Title: V-type ATP synthase subunit B (BT_1298) in Bacteroides thetaiotaomicron

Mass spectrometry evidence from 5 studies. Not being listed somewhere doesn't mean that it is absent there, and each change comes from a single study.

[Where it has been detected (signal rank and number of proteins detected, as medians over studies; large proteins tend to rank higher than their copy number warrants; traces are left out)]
• cultured cells (Bacteroides thetaiotaomicron with Agathobacter rectalis)	#240 of 2000 (1 study)
• cultured cells	#350 of 1900 (4 studies, 260 to 480)

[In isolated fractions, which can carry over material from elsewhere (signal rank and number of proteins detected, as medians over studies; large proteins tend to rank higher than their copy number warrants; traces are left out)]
• cultured cells, membranes	#330 of 3200 (1 study)